Title: Bos taurus SNX2 Sorting nexin-2

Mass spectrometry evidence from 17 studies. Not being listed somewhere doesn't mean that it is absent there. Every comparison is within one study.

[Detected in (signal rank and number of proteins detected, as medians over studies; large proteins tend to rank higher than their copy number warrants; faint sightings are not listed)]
• kidney [#130 of 5200 (1 study)]
• arcuate nucleus [#500 of 4300 (1 study)]
• MDBK cells [#510 of 3100 (1 study)]
• MDBK cells (Bos taurus with Caprine alphaherpesvirus 1) [#550 of 3100 (1 study)]
• rumen epithelium [#670 of 3000 (1 study)]
• testis [#1000 of 4400 (1 study)]
• blastocyst [#840 of 2300 (1 study)]
• anterior pituitary [#1200 of 3800 (1 study)]
• submandibular gland [#1100 of 3100 (1 study)]
• granulosa cells [#1400 of 4100 (1 study)]
• milk somatic cells [#900 of 1500 (1 study)]
• endometrial epithelial cells [#970 of 1700 (1 study)]
• corpus luteum [#990 of 1700 (1 study)]
• peripheral blood lymphocytes [#1100 of 1900 (1 study)]
• cumulus cells [#1200 of 2100 (1 study)]
• myoblasts [#1900 of 4800 (1 study)]

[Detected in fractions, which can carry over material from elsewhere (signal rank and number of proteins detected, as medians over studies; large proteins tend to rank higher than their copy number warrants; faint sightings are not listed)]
• oviduct, decellularized extracellular matrix [#690 of 2500 (1 study)]

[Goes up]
• estrous cycle day 8-12 vs day 5-7 — corpus luteum of German Fleckvieh dairy cows — 2x (n=8)
• blastocyst vs 8-12 cell stage — pools of 4 in vivo-developed embryos from Holstein donor cows — 6.7x (n=4)